Title: Tango14 – ditrans,polycis-polyprenyl diphosphate synthase [(2E,6E)-farnesyldiphosphate specific], Drosophila melanogaster [Q9VPX8]

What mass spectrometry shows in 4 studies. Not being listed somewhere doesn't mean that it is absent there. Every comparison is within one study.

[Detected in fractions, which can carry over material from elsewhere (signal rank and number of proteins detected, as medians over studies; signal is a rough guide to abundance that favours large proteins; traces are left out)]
S2 cells, lipid droplets; #400 of 4100 (1 study)

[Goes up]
P. entomophila infection (16 h) vs uninfected [dissected guts of adult female Drosophila melanogaster]: 1.5-fold (n=5)
heterozygous dilp1 mutation vs mtDNA mutator alone [whole third instar Drosophila melanogaster larvae]: quantified only in mutator + dilp1 (n=4)

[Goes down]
Fl(2)d knockdown vs lacZ control knockdown [Drosophila S2R+ cells]: 1.7-fold (n=4)